# Rell2 RELT-like protein 2 in Mus musculus [Q8BRJ3]

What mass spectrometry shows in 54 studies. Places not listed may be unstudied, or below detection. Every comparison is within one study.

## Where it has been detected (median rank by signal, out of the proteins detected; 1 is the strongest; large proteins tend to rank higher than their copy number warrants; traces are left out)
  primary neurons — #3300 of 9200 (1 study)
  thalamus — #3300 of 8800 (1 study)
  cerebellum — #3100 of 6700 (2 studies, 1500 to 4800)
  spinal cord — #2300 of 3500 (3 studies, 1600 to 2500)
  brain — #3200 of 6000 (14 studies, middle half 2700 to 3700)
  cultured hippocampal neurons — #2900 of 4400 (1 study)
  nucleus accumbens — #3200 of 5400 (1 study)
  corpus callosum — #3200 of 5100 (2 studies, 2700 to 3700)
  striatum — #3800 of 7200 (4 studies, 990 to 4900)
  prefrontal cortex — #3300 of 5100 (3 studies, 3200 to 4000)
  cerebral cortex — #3900 of 6500 (6 studies, 940 to 4300)
  cortex — #3900 of 6700 (1 study)
  cortical neurons — #4100 of 7000 (2 studies, 2300 to 5900)
  hippocampus — #4000 of 6500 (13 studies, middle half 2500 to 4400)
  hypothalamus — #4400 of 6700 (2 studies, 4200 to 4700)
  liver — #7300 of 11000 (1 study)

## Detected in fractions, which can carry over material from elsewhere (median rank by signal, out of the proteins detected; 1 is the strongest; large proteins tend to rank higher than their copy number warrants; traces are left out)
  cerebral cortex, synaptosomes — #810 of 8100 (1 study)
  hippocampus, synaptosomes — #920 of 8100 (1 study)
  brain and spinal cord, myelin — #1100 of 4400 (1 study)
  hippocampus, cytosol — #1700 of 7800 (1 study)
  cerebral cortex, cytosol — #1700 of 8200 (1 study)

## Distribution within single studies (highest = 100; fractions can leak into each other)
  brain 100, liver 34, kidney 22
  tectum 100, striatum 71, frontal cortex 67, septum 62, down to cerebellum 36

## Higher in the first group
  4 weeks vs 1 week of age [brain of C57BL/6J mice]: 2.7x (n=9)
  APP transgenic vs wild type, both vehicle-treated [cortical membrane fraction of female B6C3F1/J mice, reconstituted in peptidiscs]: 2.1x (n=3)
  CMTR1 conditional knockout (Emx1-Cre) vs wild type [hippocampus of 10-week-old male mice]: 1.5x (n=4)

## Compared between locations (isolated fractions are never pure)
  cerebellum vs frontal cortex [Mus musculus]: 1.9x lower (n=8)
  dorsal spinal cord vs dorsal root ganglia [Mus musculus]: quantified only in Spinal cord (n=6)
  kidney vs brain [Mus musculus]: 4.7x lower (n=2)
  liver vs brain [Mus musculus]: 3x lower (n=2)

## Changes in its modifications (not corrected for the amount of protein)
  S272 phosphorylation (Q8BRJ3): high KCl (56 mM, 5 min) vs low KCl (5.6 mM, 5 min) [cultured hippocampal neurons from mouse embryos (DIV21)]: 1.7x lower (n=4)